## PE 14:0_18:1

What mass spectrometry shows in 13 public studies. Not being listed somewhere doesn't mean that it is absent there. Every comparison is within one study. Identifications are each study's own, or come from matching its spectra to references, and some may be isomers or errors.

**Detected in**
MDA-MB-231 cells (Homo sapiens) [2 studies]
whole body (Haemonchus contortus) [1 study]
tongue (Homo sapiens) [1 study]
stool (Homo sapiens) [1 study]
feces (Homo sapiens) [1 study]
MCF-7 cells (Homo sapiens) [1 study]
T-47D cells (Homo sapiens) [1 study]
A549 cells (Homo sapiens) [1 study]
liver (Macaca fascicularis) [1 study]
blood serum (Macaca fascicularis) [1 study]
hepatic portal vein serum (Macaca fascicularis) [1 study]
feces (Mus musculus) [1 study]
bone marrow-derived macrophages (Mus musculus) [1 study]
liver (Mus musculus) [1 study]
KPC cells (Mus musculus) [1 study]
tumor allograft (Mus musculus) [1 study]
white adipose tissue (Myotis lucifugus) [1 study]

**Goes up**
TLR2 ligand (48 h) vs untreated [bone marrow-derived macrophages from male C57BL/6J mice]: 4.8x (n=4)
TLR3 ligand (48 h) vs untreated [bone marrow-derived macrophages from male C57BL/6J mice]: 1.5x (n=4)
TLR4 ligand (48 h) vs untreated [bone marrow-derived macrophages from male C57BL/6J mice]: 2x (n=4)
TLR7 ligand (48 h) vs untreated [bone marrow-derived macrophages from male C57BL/6J mice]: 8.7x (n=4); this study has 2 more such comparisons
TLR2 ligand (24 h) vs untreated [bone marrow-derived macrophages differentiated in culture from C57BL/6J mice]: 1.7x (n=4)
TLR7 ligand (24 h) vs untreated [bone marrow-derived macrophages differentiated in culture from C57BL/6J mice]: 2.1x (n=4)
TLR9 ligand (24 h) vs untreated [bone marrow-derived macrophages differentiated in culture from C57BL/6J mice]: 2.1x (n=4)
TLR2 ligand (48 h) vs untreated [bone marrow-derived macrophages differentiated in culture from C57BL/6J mice]: 5.6x (n=4); this study has 3 more such comparisons
TLR2 ligand (48 h) vs untreated, wild type [bone marrow-derived macrophages from C57BL/6J mice]: 3.9x (n=4)
TLR4 ligand (48 h) vs untreated, wild type [bone marrow-derived macrophages from C57BL/6J mice]: 2.4x (n=4)
TLR2 ligand (48 h) vs untreated, TRIF knockout [bone marrow-derived macrophages from C57BL/6J mice]: 3.8x (n=4)
TLR3 ligand (48 h) vs untreated, TRIF knockout [bone marrow-derived macrophages from C57BL/6J mice]: 2.6x (n=4)
TLR4 ligand (48 h) vs untreated, TRIF knockout [bone marrow-derived macrophages from C57BL/6J mice]: 4x (n=3)
TLR2 ligand (48 h) vs untreated [bone marrow-derived macrophages from C57BL/6J mice]: 4.3x (n=4)
TLR4 ligand (48 h) vs untreated [bone marrow-derived macrophages from C57BL/6J mice]: 3.2x (n=4)
TLR7 ligand (48 h) vs untreated [bone marrow-derived macrophages from C57BL/6J mice]: 5x (n=4)
TLR9 ligand (48 h) vs untreated [bone marrow-derived macrophages from C57BL/6J mice]: 4.5x (n=4)
TLR4 ligand (48 h) vs untreated, in MyD88 knockout [bone marrow-derived macrophages from C57BL/6J mice]: 2.7x (n=4)
TLR4 ligand vs untreated [bone marrow-derived macrophages from C57BL/6J mice, wild-type]: 3.2x (n=4)
TLR4 ligand plus interferon-gamma vs untreated [bone marrow-derived macrophages from C57BL/6J mice, wild-type]: 2.5x (n=4)
interferon-gamma vs untreated, in IFNAR knockout cells [bone marrow-derived macrophages from C57BL/6J mice, IFNAR knockout]: 2.7x (n=4)
TLR4 ligand vs untreated, in IFNAR knockout cells [bone marrow-derived macrophages from C57BL/6J mice, IFNAR knockout]: 4.7x (n=4)
TLR4 ligand plus interferon-gamma vs untreated, in IFNAR knockout cells [bone marrow-derived macrophages from C57BL/6J mice, IFNAR knockout]: 3x (n=4)
chronic 10% CCl4 vs olive oil control [liver of adult male mice]: 1.6x (n=6)
Zeb1 stable knockdown vs shCtrl control [human MDA-MB-231 breast cancer cells]: 2.1x (n=9)

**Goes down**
giredestrant (7 days) vs DMSO [human MCF-7 breast cancer cells]: 1.5x (n=4)
giredestrant plus palbociclib (7 days) vs DMSO [human MCF-7 breast cancer cells]: 2.1x (n=4)